C14H16orf62 VPS35 endosomal protein-sorting factor-like in Gallus gallus

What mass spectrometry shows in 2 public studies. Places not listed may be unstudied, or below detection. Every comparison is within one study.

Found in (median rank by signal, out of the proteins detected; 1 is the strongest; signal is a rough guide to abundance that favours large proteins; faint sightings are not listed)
  bursa of Fabricius (Gallus gallus with Reticuloendotheliosis virus)	no. 1800 of 5600 (1 study)

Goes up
  day 15 vs day 1 of chondrogenic culture [chondrogenic micromass cultures from chicken embryonic limb bud chondroprogenitor cells]: 2.1-fold (n=3)
  day 6 vs day 1 of chondrogenic culture [chondrogenic micromass cultures from chicken embryonic limb bud chondroprogenitor cells]: 1.9-fold (n=3)